MAPK1, Mitogen-activated protein kinase in Macaca fascicularis

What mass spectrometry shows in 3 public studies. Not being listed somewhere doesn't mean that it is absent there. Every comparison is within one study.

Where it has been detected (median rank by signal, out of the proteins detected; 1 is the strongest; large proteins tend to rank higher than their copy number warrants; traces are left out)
cerebral cortex [rank 180 of 5300 (1 study)]
spinal cord [rank 190 of 5200 (1 study)]
liver [rank 2000 of 4300 (1 study)]

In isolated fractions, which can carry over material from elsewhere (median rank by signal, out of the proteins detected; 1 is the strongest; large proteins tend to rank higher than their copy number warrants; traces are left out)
cerebral cortex, synaptosomes [rank 620 of 7900 (1 study)]